# Protein Shroom3 (SHROOM3) in Homo sapiens [Q8TF72] (entries 1 to 209 of 418)

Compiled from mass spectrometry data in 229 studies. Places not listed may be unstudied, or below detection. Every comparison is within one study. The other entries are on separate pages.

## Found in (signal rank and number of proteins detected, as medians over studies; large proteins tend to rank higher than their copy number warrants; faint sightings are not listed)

thoracic aorta	#230 of 6800 (1 study)
pelvis bone marrow	#220 of 5500 (1 study)
vertebra bone marrow	#290 of 5400 (1 study)
meninges	#220 of 3100 (1 study)
ovarian tumor	#380 of 8900 (1 study)
fibroblasts (Homo sapiens with Murine respirovirus)	#480 of 7300 (1 study)
meibomian gland carcinoma cells	#360 of 3800 (1 study)
MRC-5 cells (Homo sapiens with Simian adenovirus Y25 with Severe acute respiratory syndrome coronavirus 2)	#520 of 5900 (1 study)
skull	#450 of 4200 (2 studies, 160 to 730)
tonsil	#360 of 2200 (1 study)
vertebra	#670 of 5700 (1 study)
patient-derived tumoroids	#720 of 6600 (1 study)
interventricular septum	#700 of 5400 (1 study)
MRC-5 cells	#730 of 5900 (1 study)
feces	#280 of 610 (1 study)
pelvis	#830 of 5400 (1 study)
colon submucosa/wall	#640 of 3000 (1 study)
skull bone marrow	#900 of 4300 (1 study)
frontal cortex	#1000 of 5300 (2 studies, 53 to 1900)
entorhinal cortex	#980 of 4800 (1 study)
hepatocyte spheroids	#940 of 3700 (1 study)
TIG-3 cells	#1400 of 6700 (1 study)
osteoblasts	#1500 of 7100 (1 study)
HFFF2 cells	#1500 of 6700 (1 study)
SW1463 cells	#1700 of 8600 (1 study)
JJN-3 cells	#1700 of 8400 (1 study)
melanoma	#1700 of 7300 (1 study)
prefrontal cortex	#740 of 1500 (1 study)
sperm	#1400 of 5000 (3 studies, 990 to 3200)
mesangial cells	#1600 of 6800 (1 study)
transplanted colon organoids	#1400 of 4700 (1 study)
colon goblet cells	#1800 of 6800 (1 study)
esophagus	#1500 of 4700 (2 studies, 960 to 2000)
BE(2)-C cells	#1900 of 7400 (1 study)
colon organoids	#1700 of 4800 (2 studies, 1300 to 2100)
HFFF-TERT fibroblasts (Homo sapiens with Human betaherpesvirus 5)	#1900 of 6200 (1 study)
embryonic stem cells	#2400 of 9000 (3 studies, 2300 to 2600)
iPSC-derived astrocytes (Homo sapiens with JC polyomavirus)	#2300 of 7600 (1 study)
LNCaP AI cells	#2100 of 6700 (1 study)
BJ-5ta cells	#2100 of 6400 (1 study)
Merkel cell carcinoma xenograft tumor (Homo sapiens with Mus musculus)	#2700 of 11000 (1 study)
NCI-H929 cells	#2500 of 8500 (1 study)
foreskin fibroblasts	#1900 of 4900 (2 studies, 1100 to 2600)
neural stem cells	#2500 of 8400 (2 studies, 1400 to 3600)
iPSC-derived retinal pigment epithelium	#2400 of 7600 (1 study)
Caco-2 cells (Homo sapiens with Severe acute respiratory syndrome coronavirus 2)	#2400 of 7400 (1 study)
CHLA-266 cells	#1500 of 2700 (1 study)
embryoid bodies	#2500 of 7200 (1 study)
cerebral cortex	#2200 of 5500 (1 study)
ARPE-19 cells	#2800 of 8300 (1 study)
pancreas	#2500 of 6200 (1 study)
fibroblasts	#2600 of 7000 (2 studies, 520 to 4700)
ovary	#1500 of 2300 (1 study)
SK-OV-3 cells	#2000 of 3900 (1 study)
HCT-15 cells	#2400 of 5900 (2 studies, 1500 to 3300)
cardiac organoids	#2600 of 6600 (1 study)
BT-20 cells	#2900 of 8100 (1 study)
luminal progenitor cells	#2500 of 5800 (1 study)
SH-SY5Y cells	#3100 of 8900 (6 studies, 400 to 4500)
kidney tubular epithelial cells	#3300 of 9200 (1 study)
hTERT RPE-1 cells	#3100 of 7800 (2 studies, 1600 to 4600)
cultured breast cell line	#2900 of 6900 (1 study)
HFF-1 cells (Homo sapiens with Monkeypox virus)	#1900 of 3000 (1 study)
Panc 10.05 cells	#2600 of 5500 (1 study)
SW480 cells	#3200 of 7900 (5 studies, 1000 to 5300)
iPSC-derived astrocytes	#2800 of 6100 (2 studies, 2300 to 3300)
DLD-1 cells	#2600 of 5200 (6 studies, 980 to 3900)
MM.1S cells	#3300 of 8300 (1 study)
intestinal epithelial cell monolayers	#2700 of 5500 (1 study)
RERF-LC-KJ cells	#2100 of 3300 (1 study)
RCC4 cells	#2900 of 6300 (1 study)
iPSC-derived macrophages	#3600 of 9100 (1 study)
ABC-1 cells	#2200 of 3300 (1 study)
liver	#2700 of 5100 (4 studies, 1100 to 3200)
skin fibroblasts	#2900 of 5700 (3 studies, 1800 to 3200)
intestinal organoid monolayers (Homo sapiens with microbial community)	#3000 of 6300 (1 study)
LS180 cells	#4000 of 11000 (1 study)
2-cell embryo	#3000 of 6100 (1 study)
enteroids	#3200 of 6300 (1 study)
Hs 578T cells	#3000 of 5500 (1 study)
HEK293 cells	#4200 of 10000 (2 studies, 2900 to 5500)
MDA-MB-231 cells	#3300 of 6400 (7 studies, 1600 to 6100)
KYSE-270 cells	#3800 of 8300 (1 study)
glioblastoma cells	#3900 of 8700 (2 studies, 2900 to 4900)
MDA-MB-468 cells	#4000 of 8800 (2 studies, 3500 to 4500)
giant cell tumor of bone cells	#3600 of 7000 (1 study)
KM12 cells	#3500 of 6700 (1 study)
colorectal cancer organoids	#3400 of 6200 (1 study)
blastocyst	#3300 of 5800 (1 study)
hepatocytes	#3100 of 5200 (1 study)
osteosarcoma cells	#3600 of 7100 (1 study)
Calu-3 cells	#3700 of 7400 (2 studies, 2500 to 5000)
exocrine pancreas parenchyma	#3300 of 5900 (1 study)
MCF7 cells	#3900 of 8000 (5 studies, 2000 to 6000)
KMS-34 cells	#3000 of 4700 (1 study)
HaCaT cells	#4000 of 8400 (3 studies, 3400 to 4500)
kidney cortex	#3500 of 6200 (1 study)
MCF7 and T47D cells	#3900 of 7400 (1 study)
Calu-3 cells (Homo sapiens with Severe acute respiratory syndrome coronavirus 2)	#3900 of 7400 (3 studies, 1500 to 4900)
D283 Med cells	#4400 of 9600 (1 study)
HCT116 cells	#3500 of 5800 (6 studies, 1600 to 4600)
cerebral organoids	#3600 of 6100 (1 study)
SCC13 cells	#3000 of 4400 (1 study)
temporal cortex	#3400 of 5300 (1 study)
NCI-H1568 cells	#3900 of 7200 (1 study)
induced neurons	#3700 of 6500 (2 studies, 1800 to 5600)
HPAC cells	#3600 of 6100 (1 study)
prostate cancer organoids	#3900 of 7100 (1 study)
low-grade serous ovarian carcinoma cell lines	#3400 of 5500 (1 study)
bronchial epithelial cells (Homo sapiens with Severe acute respiratory syndrome-related coronavirus)	#3400 of 5400 (1 study)
Huh7 cells	#4600 of 9800 (3 studies, 150 to 5000)
HaCaT cells (Homo sapiens with Human alphaherpesvirus 1)	#3600 of 5800 (1 study)
bronchial epithelial cells (Homo sapiens with Severe acute respiratory syndrome coronavirus 2)	#3400 of 5400 (1 study)
SW620 cells	#4200 of 7900 (1 study)
MCF10A cells	#4300 of 8400 (2 studies, 4100 to 4500)
HEK293T cells	#3800 of 6300 (4 studies, 2700 to 5100)
neural progenitor cells	#4100 of 7500 (2 studies, 3800 to 4500)
pancreatic stroma	#3500 of 5300 (1 study)
EBC-1 cells	#4000 of 7100 (1 study)
HFFF-TERT fibroblasts (Homo sapiens with human cytomegalovirus)	#3700 of 5800 (1 study)
HFFF2 cells (Homo sapiens with Human betaherpesvirus 5)	#4000 of 6800 (1 study)
SU.86.86 cells	#4400 of 7900 (1 study)
HFF-1 cells	#3600 of 5400 (3 studies, 1800 to 3600)
NB1 cells	#4500 of 8300 (2 studies, 4000 to 5100)
cancer cell lines	#4300 of 7300 (1 study)
GP2d cells	#4000 of 6200 (1 study)
bone marrow mesenchymal stem cells	#4300 of 7100 (1 study)
HT-29 cells	#4700 of 8300 (2 studies, 4200 to 5200)
ovarian clear cell carcinoma cells	#4000 of 6100 (1 study)
1321N1 cells	#5400 of 11000 (1 study)
induced pluripotent stem cells	#4600 of 7900 (6 studies, 2700 to 5900)
mobilized peripheral blood CD34+ cells	#4700 of 8300 (1 study)
leukemic stem/progenitor cells	#4700 of 7800 (1 study)
dermal fibroblasts	#4100 of 5900 (3 studies, 1900 to 5000)
VCaP cells	#4600 of 7100 (1 study)
cancer-associated fibroblasts	#4400 of 6400 (1 study)
pericytes	#4400 of 6500 (1 study)
LS1034 cells	#4900 of 7900 (1 study)
SNU-C5 cells (Homo sapiens with Escherichia coli)	#5300 of 9100 (1 study)
SNU-C5 cells	#5000 of 8000 (1 study)
LNCaP cells	#4900 of 7800 (2 studies, 3700 to 6100)
TT cells	#5200 of 8100 (1 study)
gastric cancer cell lines	#5000 of 7500 (1 study)
Flp-In T-REx 293 cells	#5400 of 8300 (1 study)
RKO cells	#5100 of 7400 (1 study)
HT-1080 cells	#5600 of 8900 (1 study)
A549 cells	#5200 of 7500 (3 studies, 2900 to 5300)
prostate cancer cells	#5900 of 9600 (1 study)
SK-MEL-28 cells	#6400 of 11000 (1 study)
iPSC-derived cardiomyocytes	#6500 of 11000 (1 study)
cultured cancer cells	#5700 of 8300 (1 study)

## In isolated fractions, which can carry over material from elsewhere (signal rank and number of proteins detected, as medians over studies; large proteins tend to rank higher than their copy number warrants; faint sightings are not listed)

foreskin fibroblasts, cytoplasm	#420 of 5900 (1 study)
foreskin fibroblasts, nucleus	#440 of 4500 (1 study)
fibroblasts, organelles (Homo sapiens with Murine respirovirus)	#800 of 6700 (1 study)
HEK293 cells, Sarkosyl-soluble fraction	#620 of 3300 (1 study)
fibroblasts, cytosol	#890 of 6100 (1 study)
fibroblasts, organelles	#970 of 6700 (1 study)
fibroblasts, nucleus	#970 of 6600 (1 study)
fibroblasts, nucleus (Homo sapiens with Murine respirovirus)	#1000 of 6600 (1 study)
fibroblasts, cytosol (Homo sapiens with Murine respirovirus)	#1300 of 5900 (1 study)

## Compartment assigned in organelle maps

cytosol, including cytoskeleton	HCC827 cells, NCI-H322 cells
nucleus (UniProt gives cell junction and adherens junction)	CFBE41o- cells

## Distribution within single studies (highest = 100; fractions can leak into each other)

endometrium cancer cell lines 100, ovary cancer cell lines 75, stomach cancer cell lines 63, large intestine cancer cell lines 58, down to haematopoietic and lymphoid cancer cell lines 17
HCC1954 cells 100, SK-BR-3 cells 77, HCC1937 cells 70, HCC1569 cells 67, down to HCC1187 cells 39
CAL-51 cells 100, HCC1143 cells 68, BT-20 cells 53, HCC1419 cells 50, down to MDA-MB-157 cells 32
foreskin fibroblasts 100, embryonic stem cells 42, embryoid bodies 37
697 cells 100, COG-LL-355h cells 70, REH cells 69, COG-LL-402h cells 48, down to MOLT-16 cells 6
KYSE-270 cells 100, SU.86.86 cells 70, TT cells 48, COR-L24 cells 7
Panc 10.05 cells 100, HPAC cells 51, SW1990 cells 17, AsPC-1 cells 10, down to MIA PaCa-2 cells 1
fractions of neural stem cells: nucleus 100, whole 59, cytosol 37

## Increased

human ASC/TERT1 adipose-derived mesenchymal stem cells carrying an empty vector | osteogenic induction for 14 days vs growth medium (day 0), mock control cells | 4-fold (n=3)
primary normal human bronchial epithelial cells (NHBE) grown in culture | DZNep vs vehicle, mock-infected | 1.9-fold (n=6)
primary normal human bronchial epithelial cells (NHBE) grown in culture | DZNep vs vehicle, SARS-CoV infected | 1.8-fold (n=6)
primary normal human bronchial epithelial cells (NHBE) grown in culture | DZNep vs vehicle, SARS-CoV-2 infected | 1.7-fold (n=6)
human BT474 breast cancer cells | 20 µM E2 vs untreated | 2.2-fold (n=4)
human CHLA-10 Ewing sarcoma cells with doxycycline-inducible EWSR1-FLI1 shRNA | doxycycline-induced EWSR1-FLI1 knockdown vs untreated | 1.9-fold (n=3)
microdissected parenchymal regions of pancreas from pancreatic ductal adenocarcinoma patients | neoplastic parenchyma vs histologically healthy acinar parenchyma | 2.7-fold (n=9)
human HCT116 colorectal cancer cells | BRG1 knockout after 8 months vs early time point | 3.8-fold (n=2)
human IMR90 lung fibroblasts | replicative senescence vs proliferative, both treated with 8 uM Bortezomib for 4 h | 1.5-fold (n=4)
human hiPSC-derived Ngn2-induced neurons vs human hiPSCs | Ngn2-induced neurons (18 days) vs hiPSCs | 3.9-fold (n=2)
H9 human embryonic stem cells differentiating into induced neurons by NGN2 induction | day 1 vs day 0 of neuronal differentiation | 1.3-fold (n=2)
human Ff-I01 iPSCs differentiated into hepatocyte-like cells in 2D culture | day 17 of differentiation vs day 0 iPSCs | 2.9-fold (n=2)
human Ff-I01 iPSCs differentiated into hepatocyte-like cells in 2D culture | day 21 of differentiation vs day 0 iPSCs | 2.4-fold (n=3)
human jejunal enteroids derived from adult stem cells | apical-out suspension culture vs Matrigel culture, both in differentiation medium for 6 days | 7.6-fold (n=4)
human LNCaP cells grown in charcoal-stripped serum medium | 10 nM R1881 vs ethanol vehicle | 1.9-fold (n=3)
human MCF7 breast cancer cells | tamoxifen-resistant (TAMR) cells with 4-hydroxytamoxifen vs parental cells in normal medium | 1.8-fold (n=3)
human MDA-MB-231 breast cancer cells | palbociclib (7 days) vs DMSO, in serum-containing medium | 1.5-fold (n=2)
human MM.1S multiple myeloma cells | pomalidomide (24 h) vs DMSO | 1.6-fold (n=2)
human MM.1S multiple myeloma cells | YKL-06-102 (24 h) vs DMSO | 1.4-fold (n=2)
human MO3.13 oligodendroglial cell line | PMA (96 h) vs untreated | 1.8-fold (n=3)
human OCI-Ly18 diffuse large B cell lymphoma cells | DOT1L inhibitor plus EZH2 inhibitor vs DMSO | 1.8-fold (n=4)
human PANC-1 pancreatic cancer cells | RMC-7977 (168 h) vs DMSO | 2.1-fold (n=3)
human induced pluripotent stem cell-derived retinal pigment epithelium monolayers | 48 h after enzymatic dissociation vs undissociated monolayer | 1.4-fold (n=3)
human RPE1 cells arrested in G1 with palbociclib | palbociclib alone (enlarged) vs palbociclib plus Torin1 for 6 days | 1.6-fold (n=3)
human VCaP prostate cancer cells after 2 days in hormone-deprived medium | 1 nM R1881 for 14 h vs DMSO | 2.6-fold (n=3)
human VCaP prostate cancer cells after 2 days in hormone-deprived medium | 1 nM R1881 for 28 h vs DMSO | 2.2-fold (n=3)
human WI-38 fibroblast cells | aging vs control | 1.4-fold

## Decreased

human A375 melanoma cells | riboflavin-deficient vs 1 µM riboflavin medium, 144 h | 1.8-fold (n=5)
adrenal gland tissue from children | adrenocortical tumour vs normal adrenal tissue | 5.3-fold (n=32)
10-week cortical organoids differentiated from human induced pluripotent stem cells vs human induced pluripotent stem cells (UCLiOO017-A-1 line) | cortical organoids (IDMA medium) vs undifferentiated iPSCs | quantified only in iPSC (n=3)
cultured human cells | covalent PIN1 inhibitor CL41 vs DMSO | 1.3-fold (n=2)
cultured human cells | covalent PIN1 inhibitor CL71 vs DMSO | 1.3-fold (n=2)
human neural stem cells differentiated in culture for 14 days vs human neural stem cells in culture | 14 days of differentiation (PBS) vs undifferentiated | 1.9-fold (n=3)
human EW-1 Ewing sarcoma cells with doxycycline-inducible EWSR1-FLI1 shRNA | doxycycline-induced EWSR1-FLI1 knockdown vs untreated | 2.3-fold (n=3)
laser-microdissected epithelial cells from human fallopian tube lesions and high-grade serous carcinoma | STIL vs FOXJ1-negative epithelium | 1.5-fold (n=8)
patient-derived GNS166 glioma stem cells cultured as adherent neural stem cell cultures | 5 µM FRB44 vs untreated | 1.9-fold (n=4)
patient-derived GNS166 glioma stem cells cultured as adherent neural stem cell cultures | 5 µM FRB56 vs untreated | 1.9-fold (n=4)
crude chromatin fraction of human HEK293 cells | heat shock followed by recovery vs control | 4.4-fold (n=3)
human HFF-1 foreskin fibroblasts | HCMV infection (48 h) vs mock, in wild-type cells | 2.8-fold (n=4)